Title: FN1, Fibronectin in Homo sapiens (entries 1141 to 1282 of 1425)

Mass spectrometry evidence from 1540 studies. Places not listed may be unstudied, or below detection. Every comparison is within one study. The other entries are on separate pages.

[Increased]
- ALKAL2 with lorlatinib vs ALKAL2 alone, 24 h [human NB1 neuroblastoma cells]: 1.6x (n=2)
- ONECUT2 induction with doxycycline vs uninduced [human NCI-H510 small cell lung cancer cells with doxycycline-inducible ONECUT2]: 2.2x (n=4)
- doxycycline-induced CDS2 knockout vs DMSO vehicle [human OMM2.5 uveal melanoma cells expressing Cas9 with a doxycycline-inducible CDS2 sgRNA]: 1.8x (n=3)
- re-adherent cells vs spheroids [human epithelial ovarian cancer cells]: 1.5x (n=3)
- BCL2 inhibitor (72 h) vs DMSO [human high-grade serous ovarian cancer cells]: 3.2x (n=3)
- RMC-7977 (168 h) vs DMSO [human PANC-1 pancreatic cancer cells]: 2x (n=3)
- acinar cell carcinoma vs normal [formalin-fixed paraffin-embedded pancreas tissue from people]: 3.9x (n=9)
- pancreatoblastoma vs normal [formalin-fixed paraffin-embedded pancreas tissue from people]: 8.9x (n=9)
- pancreatic ductal adenocarcinoma vs normal [formalin-fixed paraffin-embedded pancreas tissue from people]: 27x (n=9)
- PDGFB vs DMSO [conditioned medium of human pancreatic stellate cells]: 1.8x (n=3)
- PC3 prostate cancer cells vs benign RWPE-1 cells, both in MEM [human PC3 prostate cancer cells vs human RWPE-1 benign prostate epithelial cells]: quantified only in PC3 (n=3)
- IL-1β priming vs unprimed [conditioned medium of placenta-derived mesenchymal stromal cells from human donors]: 1.6x (n=3)
- doxycycline-induced EWSR1-FLI1 knockdown vs untreated [human POE Ewing sarcoma cells with doxycycline-inducible EWSR1-FLI1 shRNA]: 3.8x (n=3)
- doxycycline-induced EWSR1-FLI1 knockdown vs untreated [human RD-ES Ewing sarcoma cells with doxycycline-inducible EWSR1-FLI1 shRNA]: 1.7x (n=3)
- day 3 vs day 0 of neuronal induction, 3D culture [human ReNcell neural stem cells differentiated into neurons]: 1.9x (n=2)
- day 8 vs day 0 of neuronal induction, 3D culture [human ReNcell neural stem cells differentiated into neurons]: 2.2x (n=2)
- day 18 vs day 0 of neuronal induction, 3D culture [human ReNcell neural stem cells differentiated into neurons]: 2x (n=2)
- 48 h after enzymatic dissociation vs undissociated monolayer [human induced pluripotent stem cell-derived retinal pigment epithelium monolayers]: 1.4x (n=3)
- doxycycline-induced EWSR1-FLI1 knockdown vs untreated [human RH-1 Ewing sarcoma cells with doxycycline-inducible EWSR1-FLI1 shRNA]: 3x (n=3)
- palbociclib 6 days vs 2 days [human RPE1 cells arrested in G1 with palbociclib]: 1.5x (n=3)
- ADAMTS9 knockout vs wild type [human RPE-1 cell lysates]: 1.7x (n=4)
- CTCF degradation by IAA (48 h) vs untreated [human SEM B-cell acute lymphoblastic leukemia cells carrying an auxin-inducible degron on CTCF]: 2x (n=3)
- retinoic acid (7 days) vs vehicle [human SH-SY5Y neuroblastoma cells]: quantified only in RA 7 d (n=3)
- 3D culture vs 2D culture [human SK-HEP-1 hepatocellular carcinoma cells]: 28x (n=4)
- keloid scar vs adjacent normal skin [normal skin tissue adjacent to keloid scars from patients]: 3.8x (n=6)
- skin incision vs contralateral non-incised skin [skin biopsies of human volunteers]: 1.5x (n=21)
- 2 days after wounding vs 1 day after wounding [full-thickness skin biopsies from leg wounds of healthy older adults]: 2.1x (n=14)
- 7 days after wounding vs 1 day after wounding [full-thickness skin biopsies from leg wounds of healthy older adults]: 1.9x (n=14)
- CDS2 knockout vs control sgRNA [human SK-MEL-2 melanoma cells]: 2.2x (n=4)
- 3D spheroid vs 2D monolayer culture [human SKOV-3 ovarian cancer cells]: 13x (n=3)
- hypoxia vs normoxia, both at pH 7.4 [human SW1222 colorectal cancer cells]: 1.9x (n=3)
- hypoxia vs normoxia, both at pH 6.4 [human SW1222 colorectal cancer cells]: 1.9x (n=3)
- Pladienolide B (1.5 nM, 48 h) vs untreated [human SW620 colorectal adenocarcinoma cells]: 1.4x (n=3)
- BAP1 overexpression vs control, after syncytiotrophoblast differentiation [syncytiotrophoblasts differentiated in culture from human trophoblast stem cells]: 2x (n=3)
- 300 nM violacein (24 h) vs DMSO vehicle [human T24 bladder cancer cells]: 2.9x (n=5)
- doxycycline-induced EWSR1-FLI1 knockdown vs untreated [human TC-32 Ewing sarcoma cells with doxycycline-inducible EWSR1-FLI1 shRNA]: 2x (n=3)
- Semliki Forest virus infection vs mock [human THP-1 cells]: 3x (n=4)
- PMA (24 h) vs untreated [human wild-type THP-1 cells]: 11x (n=4)
- PMA-differentiated M0 macrophages vs undifferentiated THP-1 monocytes [PMA-differentiated human THP-1 macrophages vs human THP-1 cells]: 8.5x (n=3)
- M2-like polarization (IL-4 + IL-13) vs M0 macrophages [PMA-differentiated human THP-1 macrophages]: 3.5x (n=3)
- fucoidan (50 µg/ml) vs no fucoidan, both M1-like polarized [PMA-differentiated human THP-1 macrophages]: 1.9x (n=3)
- temozolomide for 13 days vs untreated [human U251 glioblastoma cells under continuous temozolomide treatment]: 1.6x (n=5)
- Nutlin-3a (24 h) vs DMSO, in parental cells [human U2OS osteosarcoma cells]: 2.7x (n=10)
- Nutlin-3a (24 h) vs DMSO, in RFX7 knock-out cells [human U2OS osteosarcoma cells]: 2.5x (n=10)
- TBXT-inhibiting DARPin D4 vs control DARPin E3_5, both with non-targeting sgRNA [human UM-Chor1 chordoma cells expressing Cas9]: 2.7x (n=3)
- TBXT-inhibiting DARPin D4 vs control DARPin E3_5, both with IGFBP3 knockout [human UM-Chor1 chordoma cells expressing Cas9]: 1.7x (n=3)
- recipients 4 weeks after transplantation vs donors before transplantation [urine of people in living kidney transplantation]: 2.4x (n=23)
- proliferative diabetic retinopathy vs idiopathic epiretinal membrane [vitreous humor of patients undergoing vitrectomy, depleted of abundant proteins]: 3.6x (n=4)
- proliferative diabetic retinopathy vs age-related macular degeneration [vitreous humor of patients undergoing vitrectomy, depleted of abundant proteins]: 7.1x (n=3)

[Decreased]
- 2-cell embryo vs germinal vesicle oocyte [human oocytes and preimplantation embryos from clinically discarded material]: 3.2x (n=2)
- thalidomide-degrader-resistant vs parental [human A1847 ovarian cancer cells]: 1.5x (n=4)
- PR8 virus with NS1 F103/M106 infection vs mock [human A549 cells]: 3.7x (n=6)
- influenza A virus infection (18 h) vs mock [human A549 cells]: 3x (n=3)
- PRDX6 knockdown vs control siRNA [human A549 lung carcinoma cells]: quantified only in Control (n=3)
- SARS-CoV-2 infection (24 h) vs uninfected [human A549-ACE2 cells]: 1.3x (n=2)
- HSL siRNA knockdown vs control GFP siRNA [conditioned medium of human adipocytes differentiated in culture from adipose-derived stem cells]: 1.7x (n=8)
- adrenocortical tumour vs normal adrenal tissue [adrenal gland tissue from children]: 2.3x (n=32)
- about 31-33 weeks vs about 20 weeks of gestation [albumin-depleted amniotic fluid from pregnant women]: 1.8x (n=7)
- Y-39983 ROCK inhibitor (1 µM, 48 h) vs vehicle control [human ARPE-19 retinal pigment epithelial cells]: 3.1x (n=3)
- osteogenic induction for 14 days vs growth medium (day 0), mock control cells [human ASC/TERT1 adipose-derived mesenchymal stem cells carrying an empty vector]: 2.3x (n=3)
- osteogenic induction for 14 days vs growth medium (day 0), control shRNA cells [human ASC/TERT1 adipose-derived mesenchymal stem cells carrying a control shRNA vector]: 2.1x (n=3)
- EBV infection (4 days) vs uninfected [primary B cells isolated from human peripheral blood and cultured]: 2.5x (n=3)
- EBV infection (7 days) vs uninfected [primary B cells isolated from human peripheral blood and cultured]: 3.5x (n=3)
- EBV infection (14 days) vs uninfected [primary B cells isolated from human peripheral blood and cultured]: 3.1x (n=3)
- MIS-C acute stage vs febrile viral infection [blood plasma of children]: 2.6x (n=16)
- rare dermatological genetic disease patients vs control patients [blood plasma from adult human patients with a rare dermatological genetic disease vs blood plasma from adult human control patients]: 5.3x (n=5)
- activated platelet-rich plasma vs platelet-poor plasma [blood plasma fractions of elderly patients after depletion of abundant proteins]: 5.5x (n=32)
- serum vs plasma [blood serum from human donors vs blood plasma from human donors]: 1.9x (n=72)
- COVID-19 patients vs healthy controls [high-abundance-protein-depleted serum from adult humans]: 3.2x (n=7)
- sepsis vs healthy [serum from children, depleted of the 12 most abundant proteins]: 32x (n=8)
- activated TB vs controls [serum extracellular vesicles from healthy adult volunteers in a TB risk study]: 1.5x (n=16)
- tuberculosis at diagnosis vs controls [extracellular vesicles isolated from human serum]: 1.5x (n=16)
- tuberculosis at diagnosis vs the same cases at baseline [extracellular vesicles isolated from human serum]: 1.5x (n=16)
- ARDS vs healthy controls [serum from human adults]: 3.2x (n=5)
- CHIR99021 vs untreated [concentrated conditioned medium of human bone marrow-derived multipotent stromal cells cultured in serum-free medium]: 1.7x (n=4)
- CHIR99021 plus IFN-gamma vs untreated [concentrated conditioned medium of human bone marrow-derived multipotent stromal cells cultured in serum-free medium]: 1.9x (n=4)
- ulipristal acetate (12 weeks) vs before treatment [laser-capture microdissected lobular epithelium and peri-lobular stroma from breast tissue of premenopausal women]: 2.3x (n=4)
- directed maturation protocol vs serum-free protocol [human pluripotent stem cell-derived cardiac organoids]: 1.7x (n=4)
- 1% blood spike-in vs no blood [cerebrospinal fluid from human donors]: 2.4x (n=4)
- wild-type anastellin (30 µM, 24 h) vs untreated [conditioned basal media from primary human coronary artery smooth muscle cells]: 4.6x (n=3)
- cortical organoids (IDMA medium) vs undifferentiated iPSCs [10-week cortical organoids differentiated from human induced pluripotent stem cells vs human induced pluripotent stem cells (UCLiOO017-A-1 line)]: quantified only in iPSC (n=3)
- conversion into adipocyte-like cells vs non-converted fibroblasts [normal human dermal fibroblasts cultured in vitro]: 3x (n=6)
- rosiglitazone vs solvent control [adipocytes differentiated in culture from stromal vascular fraction cells of human subcutaneous adipose tissue]: 2.4x (n=7)
- HSV-1 RF (3 h) vs mock [cytoplasmic fraction of primary human foreskin fibroblasts]: 1.8x (n=3)
- HSV-1 RF (3 h) vs mock [nuclear fraction of primary human foreskin fibroblasts]: 1.9x (n=3)
- V8 protease (24 h) vs vehicle control [culture medium of human HaCaT keratinocytes]: 21x (n=5)
- EGFR L858R vs GFP, both with wild-type p53 [serum-free conditioned medium of human HBEC3-KT bronchial epithelial cells]: 1.3x (n=3)
- EGFR L858R with dominant-negative p53 C-terminal fragment vs GFP with wild-type p53 [serum-free conditioned medium of human HBEC3-KT bronchial epithelial cells]: 2.1x (n=3)
- gefitinib-resistant HCC827/GR vs parental HCC827 [human HCC827 lung adenocarcinoma cells]: 2.3x (n=3)
- BRG1 knockout after 8 months vs early time point [human HCT116 colorectal cancer cells]: 1.7x (n=2)
- BI03058451 (1 µM, 24 h) vs DMSO [human HEK293 cells]: 2x (n=3)
- cycloheximide (100 µg/ml, 24 h) vs DMSO [human HEK293 cells]: 1.9x (n=3)
- CC-885 (1 µM, 24 h) vs DMSO [human HEK293 cells]: 1.9x (n=3)
- 5 µM tebufenpyrad (24 h) vs DMSO solvent control [culture medium of differentiated human HepaRG cells]: 3.9x (n=3)
- 10 µM tebufenpyrad (24 h) vs DMSO solvent control [culture medium of differentiated human HepaRG cells]: 14x (n=3)
- 10 µM tebufenpyrad vs DMSO solvent control, 4 h [culture medium of differentiated human HepaRG cells]: 3.3x (n=3)
- 10 µM tebufenpyrad vs DMSO solvent control, 8 h [culture medium of differentiated human HepaRG cells]: 3.1x (n=3)
- 10 µM tebufenpyrad vs DMSO solvent control, 24 h [culture medium of differentiated human HepaRG cells]: 6.7x (n=3)
- HNF4A DNA-binding domain deletion vs wild type, at day 9 [hepatic progenitor cells (day 9 of differentiation) derived from human embryonic stem cells]: 19x (n=4)
- HNF4A SUMO consensus motif mutant (K365R, D367A) vs wild type, at day 9 [hepatic progenitor cells (day 9 of differentiation) derived from human embryonic stem cells]: 1.9x (n=4)
- HNF4A DNA-binding domain deletion vs wild type, at day 16 [immature hepatocytes (day 16 of differentiation) derived from human embryonic stem cells]: 1.7x (n=4)
- diclofenac plus interleukin-6 vs interleukin-6 alone [human HepG2 hepatoma cells]: 2.4x (n=3)
- diclofenac vs DMSO vehicle [human HepG2 hepatoma cells]: 2.4x (n=3)
- HCMV infection (48 h) vs mock, in wild-type cells [human HFF-1 foreskin fibroblasts]: 1.8x (n=4)
- HCMV infection (72 h) vs mock, in wild-type cells [human HFF-1 foreskin fibroblasts]: 2.3x (n=4)
- HCMV infection (72 h) vs mock, in ZAP knockout cells [human HFF-1 foreskin fibroblasts]: 2x (n=4)
- monkeypox virus infection (24 h) vs mock infection (24 h) [human HFF-1 foreskin fibroblast cells]: 2x (n=5)
- vaccinia virus infection (18 h) vs mock [human HFFF-TERT fibroblasts, cell-surface glycoprotein enrichment]: 2x (n=2)
- narciclasine (24 h) vs DMSO [human HMC3 microglial cells]: 2.7x (n=3)
- PLD3 knockout vs wild type [human HMC3 microglia cells]: 1.6x (n=3)
- NCGC-6782 (1 µM, 24 h) vs DMSO [human HT-1080 cells]: 4.5x (n=4)
- PSTK knockout vs wild type [human HT-1080 cells]: 1.7x (n=5)
- PSTK knockout vs wild type, both treated with BSO [human HT-1080 cells]: 1.8x (n=5)
- PRDX6 siRNA vs non-targeting siRNA, in senescent cells [ionizing radiation-induced senescent human hTERT RPE-1 cells]: 3.5x (n=8)
- MERS-CoV infection (24 h) vs mock [human Huh7 hepatoma cells]: 2x (n=3)
- poliovirus (3 h) vs mock [polysomes isolated from human Huh7 cells]: 2.9x (n=3)
- poliovirus (4 h) vs mock [polysomes isolated from human Huh7 cells]: 6.5x (n=3)
- 5 uM alpha-amanitin (24 h) vs DMSO control [secretome (conditioned medium) of human Huh-7 cells]: 2.2x (n=2)
- Zika virus infection vs mock, in empty-vector control cells [human Huh7.5 hepatoma cells transduced with lentivirus]: 33x (n=4)
- dengue virus 2 infection vs mock, in empty-vector control cells [human Huh7.5 hepatoma cells transduced with lentivirus]: 1.9x (n=5)
- DMAG-17 (3 days) vs untreated [proliferative early-passage human IMR90 lung fibroblasts]: 2.1x (n=3)
- hydrogen peroxide (2 h, lysed 24 h later) vs untreated [proliferative early-passage human IMR90 lung fibroblasts]: 1.9x (n=3)
- 8 uM Bortezomib (4 h) vs untreated, senescent cells [human IMR90 lung fibroblasts]: 2.5x (n=4)
- day 1 vs day 0 of neuronal differentiation [H9 human embryonic stem cells differentiating into induced neurons by NGN2 induction]: 2.7x (n=2)
- day 2 vs day 0 of neuronal differentiation [H9 human embryonic stem cells differentiating into induced neurons by NGN2 induction]: 4.5x (n=2)
- day 4 vs day 0 of neuronal differentiation [H9 human embryonic stem cells differentiating into induced neurons by NGN2 induction]: 4x (n=2)
- day 6 vs day 0 of neuronal differentiation [H9 human embryonic stem cells differentiating into induced neurons by NGN2 induction]: 3.4x (n=2); this study has 3 more such comparisons
- FAM134C-GFP rescue vs double knockout without rescue [human H9 embryonic stem cell-derived induced neurons at day 12 of differentiation]: 1.5x (n=3)
- day 7 of neuronal induction vs undifferentiated iPSCs [human iPSC-derived cells carrying doxycycline-inducible NGN2, cultured feeder-free]: quantified only in iPSC (n=3)
- day 14 of neuronal induction vs undifferentiated iPSCs [human iPSC-derived cells carrying doxycycline-inducible NGN2, cultured feeder-free]: 6.4x (n=3)
- iPSC 201B7 vs parental dermal fibroblasts [human induced pluripotent stem cells 201B7 vs human dermal fibroblasts HDF1388 in culture]: 170x (n=3)
- IFNγ plus LPS vs IL-4 (48 h) [macrophages differentiated from human induced pluripotent stem cells]: 3.2x (n=3)
- 1000 nM PTN vs untreated [human iPSC-derived microglia-like cells]: 1.9x (n=4)
- day 7 of neuronal differentiation vs undifferentiated iPSCs [human KOLF2.1J iPSCs differentiated into neurons in culture]: 1.9x (n=5)
- day 10 of neuronal differentiation vs undifferentiated iPSCs [human KOLF2.1J iPSCs differentiated into neurons in culture]: 2.3x (n=5)
- day 14 of neuronal differentiation vs undifferentiated iPSCs [human KOLF2.1J iPSCs differentiated into neurons in culture]: 2.9x (n=5)
- day 21 of neuronal differentiation vs undifferentiated iPSCs [human KOLF2.1J iPSCs differentiated into neurons in culture]: 3.1x (n=5)
- day 28 of neuronal differentiation vs undifferentiated iPSCs [human KOLF2.1J iPSCs differentiated into neurons in culture]: 2.1x (n=5)
- erdafitinib-resistant vs parental [human JMSU1 bladder cancer cells]: 3.7x (n=3)
- chronic BRAF-inhibitor resistant vs parental, both DMSO-treated [human K029A melanoma cells]: 1.5x (n=3)
- pitavastatin plus GGPP vs pitavastatin alone, in BRAF-inhibitor resistant cells [human K029A melanoma cells]: 2.5x (n=3)
- 50 µM forskolin (24 h) vs ethanol solvent control [human KGN granulosa tumor cells]: 1.8x (n=3)